**PF3D7_0417200, Bifunctional dihydrofolate reductase-thymidylate synthase in Plasmodium falciparum**

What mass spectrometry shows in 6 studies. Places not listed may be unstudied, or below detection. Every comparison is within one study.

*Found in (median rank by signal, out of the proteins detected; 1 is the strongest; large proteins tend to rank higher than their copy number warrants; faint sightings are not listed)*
stage V gametocytes	#220 of 2300 (1 study)
asexual blood stage (Plasmodium falciparum with Homo sapiens)	#400 of 5900 (1 study)
cultured cells	#560 of 3800 (2 studies, 340 to 780)
cultured cells (Plasmodium falciparum with Homo sapiens)	#560 of 2500 (1 study)
gametocytes	#1600 of 4300 (1 study)

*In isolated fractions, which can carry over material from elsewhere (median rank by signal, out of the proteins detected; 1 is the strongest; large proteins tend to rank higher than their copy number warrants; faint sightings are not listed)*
gametocytes, 25-35% sucrose fraction	#260 of 1600 (1 study)